== Latent-transforming growth factor beta-binding protein 2 (LTBP2) in Macaca mulatta ==

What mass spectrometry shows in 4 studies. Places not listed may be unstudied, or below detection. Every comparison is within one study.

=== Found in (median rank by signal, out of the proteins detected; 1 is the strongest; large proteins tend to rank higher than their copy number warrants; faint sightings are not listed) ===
aqueous humor — no. 46 of 170 (1 study)
femoral artery — no. 310 of 3500 (1 study)
carotid artery — no. 360 of 4500 (1 study)
femoral vein — no. 530 of 3300 (1 study)
cerebrospinal fluid — no. 410 of 750 (1 study)
fallopian tube — no. 1400 of 6400 (1 study)
lung — no. 1500 of 6200 (1 study)
uterus — no. 2000 of 4800 (1 study)
ovary — no. 2500 of 4400 (1 study)
skin of back — no. 3400 of 5300 (1 study)

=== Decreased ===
albumin-depleted amniotic fluid from pregnant rhesus macaques; gestation day 110 vs day 85: 1.5x (n=7)
aqueous humor of rhesus macaques with porcine corneal xenografts; rejection ongoing vs surviving non-rejected graft: 4.6x (n=5)
aqueous humor of rhesus macaques with porcine corneal xenografts; graft rejection vs surviving non-rejected graft: 11x (n=5)